## Mus musculus Gpa33 – Cell surface A33 antigen [Q9JKA5]

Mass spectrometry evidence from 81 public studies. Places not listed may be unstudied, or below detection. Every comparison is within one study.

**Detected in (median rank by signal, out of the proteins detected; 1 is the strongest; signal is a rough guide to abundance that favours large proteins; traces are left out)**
intestinal epithelial cells: rank 72 of 7300 (1 study)
small intestine epithelium: rank 240 of 4200 (2 studies, 220 to 260)
intestinal crypts: rank 280 of 3800 (2 studies, 210 to 350)
distal colon: rank 350 of 6000 (1 study)
intestine: rank 440 of 6000 (4 studies, 290 to 1100)
feces (Mus musculus with microbial community): rank 78 of 170 (1 study)
colon epithelial cells: rank 440 of 4700 (5 studies, 220 to 2500)
proximal colon: rank 500 of 5900 (1 study)
small intestine: rank 540 of 6000 (2 studies, 390 to 690)
jejunum: rank 550 of 5400 (3 studies, 110 to 550)
large intestine: rank 700 of 7300 (1 study)
intestinal villus: rank 270 of 1000 (1 study)
colon epithelium (Mus musculus with Citrobacter rodentium): rank 690 of 6300 (1 study)
colon: rank 530 of 3300 (12 studies, middle half 440 to 580)
ileum: rank 620 of 3800 (2 studies, 560 to 680)
cecum: rank 670 of 4200 (1 study)
colonic mucus: rank 440 of 1500 (1 study)
intestinal organoids: rank 890 of 4600 (3 studies, 480 to 930)
colon (Mus musculus with Citrobacter rodentium): rank 940 of 4700 (1 study)
feces (microbial community with Mus musculus): rank 390 of 680 (3 studies, 160 to 460)
cecal contents (microbial community with Mus musculus): rank 700 of 1800 (1 study)
colon absorptive progenitor cells: rank 690 of 1600 (1 study)
intestinal crypt (Paneth cell-enriched): rank 530 of 1000 (1 study)
ileum (Mus musculus with Schistosoma mansoni): rank 580 of 1100 (1 study)
feces: rank 560 of 990 (1 study)
urine: rank 830 of 2000 (1 study)
colon enterocytes: rank 730 of 1500 (1 study)
colon crypt stem cells: rank 780 of 1600 (1 study)
colon tuft cells: rank 560 of 830 (1 study)
intestinal smooth muscle: rank 620 of 960 (1 study)
colon secretory progenitor cells: rank 730 of 1100 (1 study)
LM3 cells: rank 1700 of 5800 (1 study)
Paneth cells (Mus musculus with Salmonella enterica): rank 1600 of 4600 (1 study)
Paneth cells: rank 1600 of 4600 (1 study)
gastric epithelial cells: rank 1800 of 4400 (1 study)
CGR8 cells: rank 2200 of 6000 (1 study)
cecal submucosal edema: rank 1300 of 2100 (1 study)
embryonic stem cells: rank 2600 of 5900 (12 studies, middle half 1700 to 3900)
pluripotent stem cells: rank 2900 of 7000 (1 study)
blastocyst: rank 2400 of 4300 (2 studies, 2400 to 2500)
gastruloids: rank 2700 of 5000 (1 study)
stomach: rank 4000 of 7700 (3 studies, 2700 to 4900)

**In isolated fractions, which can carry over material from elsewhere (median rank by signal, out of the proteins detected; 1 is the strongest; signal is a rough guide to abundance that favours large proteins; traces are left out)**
4T1 cells, small extracellular vesicles: rank 80 of 3300 (2 studies, 49 to 110)
embryonic stem cells, cell surface: rank 150 of 1000 (1 study)
4T1 cells, big extracellular vesicles: rank 130 of 620 (1 study)
feces, extracellular proteins (Mus musculus with microbial community): rank 100 of 370 (1 study)
4T1 cells, microvesicles: rank 140 of 460 (1 study)
4T1 cells, extracellular vesicles: rank 260 of 1100 (1 study)
intestinal organoids, mitochondria: rank 540 of 2700 (1 study)
intestine, integral membranes: rank 480 of 1900 (1 study)

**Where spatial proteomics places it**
plasma membrane: E14TG2a cells

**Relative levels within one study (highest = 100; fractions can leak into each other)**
large intestine 100, small intestine 76, stomach 32
fractions of 4T1 cells: motile vesicles 100, 2800 g pellet 23, small extracellular vesicles 23, large extracellular vesicles 20, down to blebbisomes 11

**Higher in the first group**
FOXO inhibitor vs none, both under mTOR inhibitor for 2 days — single pre-implantation mouse embryos — 2.2-fold (n=5)
FOXO inhibitor vs none, both under mTOR inhibitor for 5 days — single pre-implantation mouse embryos — 3.5-fold (n=4)
CHIR99021 only (PD0325901 withdrawn) for 1 day vs 2iL — mouse E14Tg2a embryonic stem cells — 2-fold (n=3)
CHIR99021 only (PD0325901 withdrawn) for 3 days vs 2iL — mouse E14Tg2a embryonic stem cells — 2.4-fold (n=3)
PD0325901 only (CHIR99021 withdrawn) for 3 days vs 2iL — mouse E14Tg2a embryonic stem cells — 1.8-fold (n=3)
high-fat diet vs control diet — faeces of mice — 1.9-fold (n=9)
Mettl9 knockout vs wild type — neural stem cells differentiated in culture from mouse E14 embryonic stem cells — quantified only in Mettl9 KO (n=3)

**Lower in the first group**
CYLD-deficient vs wild-type, day 4 of reprogramming — mouse embryonic fibroblasts and early iPSC colonies during reprogramming with Yamanaka factors — quantified only in WT day 4 (n=3)
48 h of epiblast-like cell induction vs untreated — mouse embryonic stem cells (E14TG2a) differentiated towards epiblast-like cells — 1.9-fold (n=4)
72 h of epiblast-like cell induction vs untreated — mouse embryonic stem cells (E14TG2a) differentiated towards epiblast-like cells — 6-fold (n=4)
epiblast-like cells (48 h differentiation) vs naive embryonic stem cells, both wild type — epiblast-like cells differentiated for 48 h from mouse J1 embryonic stem cells vs naive mouse J1 embryonic stem cells cultured in 2i/LIF — 2.9-fold (n=3)
72 h vs 0 h — mouse embryonic stem cell-derived gastruloids — 4-fold (n=3)
96 h vs 0 h — mouse embryonic stem cell-derived gastruloids — 4.6-fold (n=3)
120 h vs 0 h — mouse embryonic stem cell-derived gastruloids — 3.5-fold (n=3)

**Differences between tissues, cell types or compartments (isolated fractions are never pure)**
MoVes vs small EVs — extracellular vesicles from mouse 4T1 breast cancer cells — 4.9-fold higher (n=3)
MoVes vs large EVs — extracellular vesicles from mouse 4T1 breast cancer cells — 4.4-fold higher (n=3)
FnBPA5-positive vs FnBPA5-negative regions — Salmonella-infected cecal mucosa of adult C57BL/6 mice, laser-capture microdissected, day 3 after infection — 6.6-fold lower (n=4)
villi vs crypts, both pair-fed — Mus musculus — 2.3-fold higher (n=7)
epithelial cell-enriched fraction vs whole jejunum tissue — Mus musculus — 1.9-fold higher (n=9)